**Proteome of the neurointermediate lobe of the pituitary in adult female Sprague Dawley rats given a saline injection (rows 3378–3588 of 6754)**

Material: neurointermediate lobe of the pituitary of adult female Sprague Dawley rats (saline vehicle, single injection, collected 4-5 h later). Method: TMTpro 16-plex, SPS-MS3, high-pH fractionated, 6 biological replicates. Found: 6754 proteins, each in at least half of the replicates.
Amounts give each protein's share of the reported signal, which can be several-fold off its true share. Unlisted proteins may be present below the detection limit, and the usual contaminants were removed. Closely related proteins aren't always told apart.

| gene | protein id | name | share (ppm) |
| --- | --- | --- | --- |
| Lzic | Q5PQN7 | Protein LZIC | 65 |
| Nrsn1 | G3V892 | Neurensin 1 | 65 |
| Sirt2 | A0A0G2JWM2 | NAD-dependent protein deacetylase | 65 |
| Snca | A0A8I5ZKK9 | Alpha-synuclein | 65 |
| Mfsd10 | A0A8I5ZZQ6 | Major facilitator superfamily domain-containing 10 | 65 |
| Cmtm4 | D4A110 | CKLF-like MARVEL transmembrane domain-containing 4 | 65 |
| Nudt3 | Q566C7 | Diphosphoinositol polyphosphate phosphohydrolase 1 | 64 |
| Zranb2 | A0A0H2UHZ4 | Zinc finger Ran-binding domain-containing protein 2 | 64 |
| Reps1 | A0A8I6GJC5 | RALBP1-associated Eps domain-containing 1 | 64 |
| Baiap3 | F1LVS1 | BAI1-associated protein 3 | 64 |
| Pik3r1 | F1LNG5 | Phosphatidylinositol 3-kinase regulatory subunit alpha | 64 |
| Rap2c | D3ZK56 | Ras-related protein Rap-2 | 64 |
| Ift56 | Q5U2N8 | Intraflagellar transport protein 56 | 64 |
| Ppil3 | Q812D3 | Peptidyl-prolyl cis-trans isomerase-like 3 | 64 |
| Megf10 | F1MAP4 | Multiple EGF-like domains 10 | 64 |
| Agpat3 | G3V648 | 1-acylglycerol-3-phosphate O-acyltransferase 3 | 64 |
| Necap1 | P69682 | Adaptin ear-binding coat-associated protein 1 | 64 |
| LOC100359687 | D3ZFE9 | Mitochondrial ribosomal protein L1 | 64 |
| Glyr1 | Q5RKH0 | Cytokine-like nuclear factor N-PAC | 64 |
| Tomm40 | G3V8F5 | Mitochondrial import receptor subunit TOM40 homolog | 64 |
| Cpsf1 | A0A0G2JYV2 | Cleavage and polyadenylation-specific factor 1 | 64 |
| Parp4 | A0A096MK99 | Poly (ADP-ribose) polymerase family, member 4 | 64 |
| Cacna1b | F1LQ87 | Voltage-dependent N-type calcium channel subunit alpha | 64 |
| Naa35 | Q6DKG0 | N-alpha-acetyltransferase 35, NatC auxiliary subunit | 64 |
| Tmlhe | Q91ZW6 | Trimethyllysine dioxygenase, mitochondrial | 64 |
| Podxl | A0A8I5YBT0 | Podocalyxin | 64 |
| Pecam1 | A0A8I6AKA0 | Platelet endothelial cell adhesion molecule | 64 |
| Ppfibp1 | A0A8I6ANB2 | PPFIA-binding protein 1 | 64 |
| Golph3l | Q66H74 | Golgi phosphoprotein 3-like | 64 |
| Zmym3 | A0A8I5ZTK6 | Zinc finger MYM-type-containing 3 | 64 |
| Sf3a2 | A0A8I6GKY2 | Splicing factor 3A subunit 2 | 64 |
| Lrrfip1 | A0A8I5Y5U1 | Leucine-rich repeat flightless-interacting protein 1 | 63 |
| Nipsnap3b | Q5M949 | Nipsnap homolog 3A (C. elegans) | 63 |
| Stx16 | A0A0G2K528 | Syntaxin 16 | 63 |
| Csnk1a1 | A0A8I5ZV66 | Casein kinase 1, alpha 1, isoform CRA_e | 63 |
| Syt7 | A0A8I6A1J0 | Synaptotagmin-7 | 63 |
| Carmil2 | A0A8I6AF10 | Capping protein regulator and myosin 1 linker 2 | 63 |
| Ncor2 | A0A0G2JU91 | Nuclear receptor co-repressor 2 | 63 |
| Nop16 | Q1RP77 | Nucleolar protein 16 | 63 |
| Celf1 | Q4QQT3 | CUGBP Elav-like family member 1 | 63 |
| Lmo7 | A0A8I5ZWT3 | LIM domain 7 | 63 |
| Cyp4f5 | P51870 | Cytochrome P450 4F5 | 63 |
| Inpp5b | D4A2N2 | Phosphoinositide 5-phosphatase | 63 |
| Chrd | A0A140TA94 | Chordin | 63 |
| Acp1 | Z4YNF4 | Low molecular weight phosphotyrosine protein phosphatase | 63 |
| Pafah1b2 | O35264 | Platelet-activating factor acetylhydrolase IB subunit alpha2 | 63 |
| Srsf4 | G3V798 | Serine and arginine-rich-splicing factor 4 | 63 |
| Mcee | A0A8I5YC26 | Methylmalonyl CoA epimerase | 63 |
| Palld | A0A8I6A9U3 | Palladin | 63 |
| Dock5 | A0A8I5ZK89 | Dedicator of cytokinesis 5 | 63 |
| Hcls1 | F7F5Q9 | Hematopoietic cell-specific Lyn substrate 1 | 63 |
| Ctps1 | F7F0L0 | CTP synthase 1 | 63 |
| Otud4 | F1M7Q7 | Ubiquitinyl hydrolase 1 | 63 |
| Sec24a | D3ZZA8 | SEC24 homolog A, COPII coat complex component | 63 |
| Diras2 | A0A8I5ZKR8 | DIRAS family GTPase 2 | 63 |
| Wasl | O08816 | Actin nucleation-promoting factor WASL | 63 |
| Wdr48 | A0A8I6AA52 | WD repeat domain 48 | 63 |
| Nfkb1 | Q63369 | Nuclear factor NF-kappa-B p105 subunit | 63 |
| Polr2j | D3ZQI0 | Polymerase (RNA) II (DNA directed) polypeptide J (Predicted) | 63 |
| Vstm2a | D3ZM70 | V-set and transmembrane domain-containing 2A | 63 |
| Igtp | A0A8I5ZSB0 | Interferon gamma-induced GTPase | 62 |
| RGD1311526_predicted | A0A8I5ZV13 | EEF1A lysine and N-terminal methyltransferase | 62 |
| Btbd8 | D4A0X3 | BTB/POZ domain-containing protein 8 | 62 |
| Serpinb1a | Q4G075 | Leukocyte elastase inhibitor A | 62 |
| Tmcc3 | A0A8I5ZPM9 | Transmembrane and coiled-coil domain family 3 | 62 |
| Rbmx | Q4V898 | RNA-binding motif protein, X chromosome | 62 |
| Nubp1 | Q5I0L4 | Cytosolic Fe-S cluster assembly factor NUBP1 | 62 |
| Map1lc3a | Q6XVN8 | Microtubule-associated protein 1 light chain 3 alpha | 62 |
| Wasf2 | Q5FWU0 | Wiskott-Aldrich syndrome protein family member | 62 |
| Clcn6 | D4A3H5 | Chloride channel protein | 62 |
| Mpp3 | O88954 | MAGUK p55 subfamily member 3 | 62 |
| Tbc1d24 | A0A0G2K5B0 | TBC1 domain family member 24 | 62 |
| Btd | A0A140TAI2 | Biotinidase | 62 |
| Strbp | D3ZDD7 | Spermatid perinuclear RNA-binding protein | 62 |
| Aida | A0A8I6GL24 | Axin interactor, dorsalization-associated | 62 |
| Stx8 | Q9Z2Q7 | Syntaxin-8 | 62 |
| Cdh1 | A0A8I6G230 | Cadherin-1 | 62 |
| Sorbs3 | A0A8I6ANW9 | Sorbin and SH3 domain-containing 3 | 62 |
| Slc44a1 | A0A0G2K0P8 | Choline transporter-like protein | 62 |
| Pfdn4 | M0R5N4 | Prefoldin subunit 4 | 62 |
| Orc4 | A0A8I5ZY14 | Origin recognition complex subunit 4 | 62 |
| Rhot1 | A0A8I6AVD9 | Ras homolog family member T1 | 62 |
| Pon3 | Q68FP2 | Serum paraoxonase/lactonase 3 | 62 |
| Rdh11 | Q6TUD3 | NADP-retinol dehydrogenase | 62 |
| Dhx58 | D3ZD46 | RNA helicase | 62 |
| Snrpc | D3ZCL3 | U1 small nuclear ribonucleoprotein C | 62 |
| Ermp1 | Q6UPR8 | Endoplasmic reticulum metallopeptidase 1 | 62 |
| Rasgrf1 | P28818 | Ras-specific guanine nucleotide-releasing factor 1 | 62 |
| Alg1 | D4A5S6 | ALG1, chitobiosyldiphosphodolichol beta-mannosyltransferase | 61 |
| Vps33a | Q3KRF0 | Vacuolar protein sorting 33 homolog A (S. cerevisiae) | 61 |
| Gucy1b2 | Q920Q1 | Guanylate cyclase | 61 |
| Psmb9 | Q6MGA6 | Proteasome subunit beta | 61 |
| Cmtr1 | Q5U2Z5 | Cap-specific mRNA (nucleoside-2'-O-)-methyltransferase 1 | 61 |
| Klc3 | Q68G30 | Kinesin light chain 3 | 61 |
| Plce1 | Q99P84 | 1-phosphatidylinositol 4,5-bisphosphate phosphodiesterase epsilon-1 | 61 |
| Grhpr | A0A8J8XIM5 | Glyoxylate and hydroxypyruvate reductase | 61 |
| Tor1a | Q68G38 | Torsin-1A | 61 |
| LOC100912534 | G3V678 | DNA-directed RNA polymerases I, II, and III subunit RPABC3 | 61 |
| Apoc3 | A0A0H2UI39 | Apolipoprotein C-III | 61 |
| Armc1 | B0BN83 | Armadillo repeat-containing protein 1 | 61 |
| Tmed8 | A0A8I5ZNC2 | Transmembrane p24-trafficking protein family member 8 | 61 |
| Igfbp2 | P12843 | Insulin-like growth factor-binding protein 2 | 61 |
| Cplx1 | P63041 | Complexin-1 | 61 |
| Engase | D4AE03 | Mannosyl-glycoprotein endo-beta-N-acetylglucosaminidase | 61 |
| Fmn2 | A0A8I5ZQT5 | Formin 2 | 61 |
| Hypk | A0A8I6A9K9 | Huntingtin-interacting protein K | 61 |
| Lsm12 | A0A8I6GM11 | LSM12 homolog | 61 |
| Psmf1 | Q5XIU5 | Proteasome inhibitor PI31 subunit | 61 |
| Dab2ip | A0A8I6AD88 | Disabled homolog 2-interacting protein | 61 |
| Nav1 | D4A5I4 | Neuron navigator 1 | 61 |
| Ndufaf2 | A0A0G2JZF6 | NADH:ubiquinone oxidoreductase complex assembly factor 2 | 61 |
| Oxnad1 | D4A0Y4 | Oxidoreductase NAD-binding domain containing 1 (Predicted), isoform CRA_b | 61 |
| Cbl | A0A8I6G3R2 | Cbl proto-oncogene | 61 |
| Gorasp1 | A0A0G2JWJ7 | Golgi reassembly-stacking protein 1 | 61 |
| Ndufb8 | F7F9K9 | NADH:ubiquinone oxidoreductase subunit B8 | 61 |
| Ubap1 | Q5XIS7 | Ubiquitin-associated protein 1 | 61 |
| Tap2 | Q6MGA3 | Antigen peptide transporter 2 | 61 |
| Ccdc92 | D3ZBX9 | Coiled-coil domain-containing 92 | 61 |
| Smarcd3 | A0A8I5ZQQ2 | RCG24403, isoform CRA_b | 61 |
| Lmod1 | A0A0G2K0D3 | Leiomodin-1 | 61 |
| RGD1305455 | A0A0G2KAX2 | Trafficking protein particle complex subunit 14 | 61 |
| Cyp51a1 | Q64654 | Lanosterol 14-alpha demethylase | 60 |
| Isca2 | D4A4L5 | Iron-sulfur cluster assembly 2 | 60 |
| Itga2b | A0A8I6GGN2 | Integrin subunit alpha 2b | 60 |
| Snrnp40 | D4A944 | Small nuclear ribonucleoprotein U5 subunit 40 | 60 |
| Tbl1xr1 | D3ZNF4 | TBL1X receptor 1 | 60 |
| Tmed3 | Q6AY25 | Transmembrane emp24 domain-containing protein 3 | 60 |
| Papss2 | A0A0G2K950 | 3'-phosphoadenosine 5'-phosphosulfate synthase 2 | 60 |
| Vav3 | A0A8I5ZPB5 | Vav guanine nucleotide exchange factor 3 | 60 |
| Rsf1 | D3ZGQ8 | Remodeling and spacing factor 1 | 60 |
| Ift88 | A0A8I5ZPQ6 | Intraflagellar transport 88 | 60 |
| P3h1 | A0A0G2K199 | Procollagen-proline 3-dioxygenase | 60 |
| Armcx4 | A0A8I5ZMH4 | Armadillo repeat-containing, X-linked 4 | 60 |
| Parp10 | D3ZZ94 | Poly [ADP-ribose] polymerase | 60 |
| Zc3h7b | A0A8I5ZUE7 | Zinc finger CCCH-type-containing 7B | 60 |
| Sec62 | Q7TP42 | Translocation protein SEC62 | 60 |
| Galnt16 | F1LQN1 | Polypeptide N-acetylgalactosaminyltransferase | 60 |
| Cdkn1b | O08769 | Cyclin-dependent kinase inhibitor 1B | 60 |
| Lysmd2 | A0A8J8XSR6 | LysM domain-containing 2 | 60 |
| Angel2 | A0A8I5ZZF9 | Angel homolog 2 | 60 |
| Timm13 | P62076 | Mitochondrial import inner membrane translocase subunit Tim13 | 60 |
| Clmn | D4A626 | Calmin | 60 |
| Mrpl38 | Q5PQN9 | Large ribosomal subunit protein mL38 | 60 |
| Plekhm2 | D4A932 | Pleckstrin homology and RUN domain-containing M2 | 60 |
| Ube2q1 | B2GV55 | Ubiquitin-conjugating enzyme E2 Q1 | 60 |
| Uxs1 | A0A8I6GJ72 | UDP-glucuronic acid decarboxylase 1 | 60 |
| Mapkapk2 | Q80ZF4 | Non-specific serine/threonine protein kinase | 60 |
| Snap23 | O70377 | Synaptosomal-associated protein 23 | 60 |
| Gmpr | F1LRV6 | GMP reductase | 60 |
| Ccny | A0A8I5ZU57 | Cyclin Y | 60 |
| Mrpl16 | Q5M818 | Large ribosomal subunit protein uL16m | 60 |
| Sema4d | A0A8I6G5Q1 | Semaphorin 4D | 60 |
| Pnkp | A0A0G2JUH4 | Polynucleotide kinase 3'-phosphatase | 60 |
| Gsta1 | P00502 | Glutathione S-transferase alpha-1 | 60 |
| Ppp1r11 | Q6MFY6 | E3 ubiquitin-protein ligase PPP1R11 | 60 |
| Pde1b | Q01066 | Dual specificity calcium/calmodulin-dependent 3',5'-cyclic nucleotide phosphodiesterase 1B | 60 |
| Arpc1b | O88656 | Actin-related protein 2/3 complex subunit 1B | 59 |
| Dzip3 | A0A8I6ABS6 | DAZ-interacting zinc finger protein 3 | 59 |
| Dgkz | A0A8I6A444 | Diacylglycerol kinase zeta | 59 |
| Olfml1 | Q66H86 | Olfactomedin-like protein 1 | 59 |
| Ndufb4 | A0A8I5ZPY8 | NADH:ubiquinone oxidoreductase subunit B4 | 59 |
| Ace2 | Q5EGZ1 | Angiotensin-converting enzyme 2 | 59 |
| Pex1 | D3ZZB2 | Peroxin-1 | 59 |
| Znrd2 | D3ZG88 | Mammary tumor virus receptor 2, isoform CRA_a | 59 |
| Get4 | A0A8I6A965 | Guided entry of tail-anchored proteins factor 4 | 59 |
| Ptgds | P22057 | Prostaglandin-H2 D-isomerase | 59 |
| Phyhd1 | Q5BJP9 | Phytanoyl-CoA dioxygenase domain-containing protein 1 | 59 |
| Sdf2l1 | D4A9Y0 | Stromal cell-derived factor 2-like 1 | 59 |
| March5 | F7FGS9 | Membrane-associated ring-CH-type finger 5 | 59 |
| Sf3b5 | D4A5T1 | Splicing factor 3B subunit 5 | 59 |
| Adamtsl2 | D4A4X6 | ADAMTS-like 2 | 59 |
| Rnf213 | A0A8I6AKP6 | Ring finger protein 213 | 59 |
| Pde4dip | A0A8I6APT7 | Myomegalin | 59 |
| Selenof | A0A0G2KAY8 | Selenoprotein F | 59 |
| Scn2b | P54900 | Sodium channel regulatory subunit beta-2 | 59 |
| Ccdc186 | A0A0G2K8K1 | Coiled-coil domain containing 186 | 59 |
| Zfpl1 | M0RCA3 | Zinc finger protein-like 1 | 59 |
| Scn3b | Q9JK00 | Sodium channel regulatory subunit beta-3 | 59 |
| Sdhc | Q641Z9 | Succinate dehydrogenase cytochrome b560 subunit, mitochondrial | 59 |
| Cyp20a1 | F1LSK6 | Cytochrome P450 20A1 | 59 |
| Ddrgk1 | D3ZAS9 | DDRGK domain-containing protein 1 | 59 |
| Entpd6 | Q9ER31 | Ectonucleoside triphosphate diphosphohydrolase 6 | 59 |
| Fras1 | A0A8I6AIZ0 | Fraser extracellular matrix complex subunit 1 | 59 |
| Cpa2 | G3V976 | Carboxypeptidase A2 | 58 |
| Cant1 | A0A8I6AAU4 | Soluble calcium-activated nucleotidase 1 | 58 |
| Rundc3a | F1LRZ9 | RUN domain-containing 3A | 58 |
| Abcg3l3 | A0A8I6A653 | ATP-binding cassette, subfamily G (WHITE), member 3-like 3 | 58 |
| Ppp4r2 | D4A8H5 | Protein phosphatase 4, regulatory subunit 2 | 58 |
| Kras | P08644 | GTPase KRas | 58 |
| Akap5 | A0A8I6AK18 | A kinase (PRKA) anchor protein 5 | 58 |
| Bcl2l1 | Q7TS62 | Bcl-2-like protein 1 | 58 |
| St8sia3 | G3V8D0 | ST8 alpha-N-acetyl-neuraminide alpha-2,8-sialyltransferase 3 | 58 |
| Abhd11 | D3ZXK4 | Abhydrolase domain-containing 11 | 58 |
| Acbd5 | A0A8I6AH07 | Acyl-CoA-binding domain-containing protein 5 | 58 |
| Cpsf7 | Q5XI29 | Cleavage and polyadenylation specificity factor subunit 7 | 58 |
| Cdh5 | A0A0G2K0I6 | Cadherin-5 | 58 |
| Bles03 | Q566Q8 | UPF0696 protein C11orf68 homolog | 58 |
| Rsl1d1l1 | A0A0G2JU03 | Ribosomal L1 domain containing 1 | 58 |
| Wdfy1 | A0A0G2K3L8 | WD repeat and FYVE domain-containing 1 | 58 |
| Cd276 | Q7TPB4 | CD276 antigen | 58 |
| Mrpl47 | Q3B8R7 | Mitochondrial ribosomal protein L47 | 58 |
| Msto1 | D3ZMW3 | Protein misato homolog 1 | 58 |
| Snx18 | D3ZZ38 | Sorting nexin | 58 |
| Ptprz1 | Q62656 | Receptor-type tyrosine-protein phosphatase zeta | 58 |
| Isyna1 | Q6AYK3 | Inositol-3-phosphate synthase 1 | 58 |
| Snu13 | P55770 | NHP2-like protein 1 | 58 |
| Lhb | P01230 | Lutropin subunit beta | 58 |
| Zbtb20 | D4A1U1 | Zinc finger and BTB domain containing 20 (Predicted), isoform CRA_c | 58 |
| Pikfyve | A0A8I6AAS9 | Phosphoinositide kinase, FYVE-type zinc finger-containing | 58 |
| Fam107b | A0A8I5Y0Q3 | Protein FAM107B | 58 |
| Gldc | A0A0G2JUZ5 | Glycine cleavage system P protein | 58 |